PF3D7_0709700 Prodrug activation and resistance esterase in Plasmodium falciparum

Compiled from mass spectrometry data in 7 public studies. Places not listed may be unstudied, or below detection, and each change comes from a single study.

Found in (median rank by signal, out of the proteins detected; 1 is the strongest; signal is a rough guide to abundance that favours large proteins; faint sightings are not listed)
  gametocytes — no. 290 of 4300 (1 study)
  asexual blood stage (Plasmodium falciparum with Homo sapiens) — no. 680 of 5900 (1 study)
  cultured cells — no. 570 of 3800 (2 studies, 490 to 650)
  stage V gametocytes — no. 1200 of 2300 (1 study)
  cultured cells (Plasmodium falciparum with Homo sapiens) — no. 1600 of 2500 (1 study)

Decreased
  Plasmodium falciparum IGP2 gametocytes in cultured human red blood cells | DPL deletion vs wild type, day 9 | 1.5x (n=4)

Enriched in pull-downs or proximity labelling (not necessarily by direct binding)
  streptavidin pull-downs of click-labelled lysates from Plasmodium falciparum W2 blood-stage parasites | Sal alk probe pull-down vs DMSO vehicle | quantified only in Sal alk probe (n=3, technical repeats)
  streptavidin pull-downs from Plasmodium falciparum 3D7 parasite lysates | JB-159 probe pull-down vs DMSO without probe | 14x (n=3)
  streptavidin pull-downs from Plasmodium falciparum 3D7 parasite lysates | JB-160 probe pull-down vs DMSO without probe | 27x (n=3)